== RPL35 (Large ribosomal subunit protein uL29), Sus scrofa ==

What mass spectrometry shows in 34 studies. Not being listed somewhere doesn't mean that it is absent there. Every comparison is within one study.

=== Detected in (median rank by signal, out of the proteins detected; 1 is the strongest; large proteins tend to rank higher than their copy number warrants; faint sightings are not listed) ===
muscle satellite cells [no. 63 of 2700 (1 study)]
WSL cells [no. 130 of 3300 (2 studies, 89 to 180)]
pancreatic ductal organoids [no. 220 of 8300 (1 study)]
monocyte-derived macrophages [no. 48 of 170 (1 study)]
monocyte-derived macrophages (Sus scrofa with Suid alphaherpesvirus 1) [no. 53 of 200 (1 study)]
cecum [no. 240 of 3500 (1 study)]
ileum [no. 250 of 3300 (1 study)]
duodenum [no. 260 of 3500 (1 study)]
distal colon [no. 300 of 3200 (1 study)]
proximal colon [no. 320 of 3500 (1 study)]
monocyte-derived macrophages (Sus scrofa with African swine fever virus) [no. 93 of 270 (1 study)]
pancreas [no. 470 of 6500 (2 studies, 130 to 820)]
jejunum [no. 360 of 3500 (1 study)]
stomach pylorus [no. 370 of 3000 (1 study)]
left ventricle [no. 590 of 5000 (1 study)]
IPEC-J2 cells (Sus scrofa with Salmonella enterica) [no. 380 of 2100 (1 study)]
lung [no. 700 of 6100 (1 study)]
liver [no. 550 of 3700 (2 studies, 300 to 810)]
mandibular alveolar bone [no. 180 of 400 (1 study)]
left atrium [no. 700 of 5200 (1 study)]
right ventricle [no. 720 of 5000 (1 study)]
IPEC-J2 cells [no. 470 of 2000 (1 study)]
right atrium [no. 780 of 5200 (1 study)]
longissimus dorsi muscle [no. 780 of 5100 (1 study)]
small intestine submucosa [no. 410 of 1300 (1 study)]
maxillary alveolar bone [no. 250 of 430 (1 study)]
jejunum (Sus scrofa domesticus with Porcine epidemic diarrhea virus) [no. 520 of 1300 (1 study)]
jejunum [no. 540 of 1300 (1 study)]
skeletal muscle [no. 770 of 2600 (2 studies, 590 to 950)]
peripheral blood mononuclear cells [no. 840 of 2800 (1 study)]
breast [no. 750 of 2200 (1 study)]
skeletal muscle (upper arm) [no. 650 of 1600 (1 study)]
heart [no. 790 of 2400 (1 study)]
skeletal muscle (thigh) [no. 690 of 1700 (1 study)]
lung [no. 1100 of 4600 (1 study)]
kidney [no. 1000 of 3300 (1 study)]
liver [no. 680 of 1500 (1 study)]
granulosa cells [no. 1300 of 4300 (1 study)]
heart left ventricle [no. 1400 of 3500 (1 study)]
vocal fold [no. 980 of 1600 (1 study)]
fermented sausage (Sus scrofa with Lactococcus lactis) [no. 1100 of 1900 (1 study)]
cerebral cortex [no. 1700 of 4600 (1 study)]
caudate nucleus [no. 1800 of 5100 (1 study)]
stomach fundus [no. 1300 of 2400 (1 study)]
airway leukocytes [no. 1400 of 2400 (1 study)]
anterior pituitary cells [no. 2300 of 6400 (1 study)]

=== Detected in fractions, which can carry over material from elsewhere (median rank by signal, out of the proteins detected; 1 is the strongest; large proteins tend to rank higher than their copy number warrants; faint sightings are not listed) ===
small intestine, extracellular matrix [no. 91 of 700 (1 study)]
liver, microsomes [no. 190 of 1800 (1 study)]

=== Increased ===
liver microsomes of Göttingen minipigs | postnatal day 28 vs adult | 1.6× (n=4)
liver microsomes of Göttingen minipigs | postnatal day 7 vs adult | 2× (n=4)
liver microsomes of Göttingen minipigs | postnatal day 3 vs adult | 2.5× (n=4)
liver microsomes of Göttingen minipigs | postnatal day 1 vs adult | 2.2× (n=4)
liver microsomes of Göttingen minipigs | gestational day 108 vs adult | 2.1× (n=4)

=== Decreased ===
backfat of Ningxiang barrow pigs | 240 days vs 60 days of age | 1.5× (n=3)

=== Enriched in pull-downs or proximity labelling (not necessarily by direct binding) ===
anti-GFP pull-downs from porcine WSL cells | pI73R-GFP pull-down vs GFP alone, non-infected cells | 3.1× (n=3)